Mus musculus Myo3a Myosin-IIIa

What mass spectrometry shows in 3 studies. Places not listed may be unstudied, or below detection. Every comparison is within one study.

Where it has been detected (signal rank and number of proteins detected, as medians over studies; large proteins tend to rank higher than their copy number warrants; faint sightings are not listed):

- iKras PDAC cells | no. 2600 of 5100 (1 study)
- hippocampus | no. 4700 of 8400 (1 study)

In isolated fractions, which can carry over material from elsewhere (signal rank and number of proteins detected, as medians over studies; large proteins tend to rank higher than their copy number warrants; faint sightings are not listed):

- hepatocytes, culture medium | no. 140 of 1400 (1 study)